# ARHGAP36 (Rho GTPase-activating protein 36) in Homo sapiens [Q6ZRI8]

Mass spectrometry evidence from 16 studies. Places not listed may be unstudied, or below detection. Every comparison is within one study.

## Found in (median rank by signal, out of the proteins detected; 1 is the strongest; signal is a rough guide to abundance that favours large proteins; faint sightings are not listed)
  craniopharyngioma	no. 1200 of 3600 (1 study)
  adrenal medulla	no. 1100 of 2400 (1 study)
  NT2-D1 cells	no. 1900 of 4800 (1 study)
  SH-SY5Y cells	no. 2500 of 7100 (8 studies, middle half 2000 to 3600)
  iPSC-derived cortical neurons	no. 2000 of 4600 (1 study)
  adrenal gland	no. 2400 of 6300 (1 study)
  iPSC-derived dopaminergic neurons	no. 3400 of 8800 (1 study)

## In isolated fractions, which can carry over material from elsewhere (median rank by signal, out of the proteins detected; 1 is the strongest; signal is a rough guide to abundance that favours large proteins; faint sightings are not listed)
  IMR-5 cells, plasma membrane	no. 360 of 4500 (1 study)
  NGP cells, plasma membrane	no. 460 of 5500 (1 study)
  neuroblastoma xenograft, plasma membrane	no. 430 of 4400 (1 study)
  SH-SY5Y cells, mitochondria	no. 400 of 3000 (1 study)
  Kelly cells, plasma membrane	no. 500 of 3400 (1 study)
  SH-SY5Y cells, plasma membrane	no. 590 of 4600 (1 study)

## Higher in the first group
  differentiated vs undifferentiated, wild type, in human SH-SY5Y neuroblastoma cells: 3.9× (n=3)
  retinoic acid in 10% FBS for 6 days vs undifferentiated, in human SH-SY5Y neuroblastoma cells: 3.9× (n=3)
  retinoic acid then retinoic acid plus TPA in 10% FBS for 6 days vs undifferentiated, in human SH-SY5Y neuroblastoma cells: 6× (n=3)
  retinoic acid in 3% FBS for 6 days vs undifferentiated, in human SH-SY5Y neuroblastoma cells: 4.6× (n=3)
  retinoic acid then retinoic acid plus TPA in 3% FBS for 6 days vs undifferentiated, in human SH-SY5Y neuroblastoma cells: 7.1× (n=3)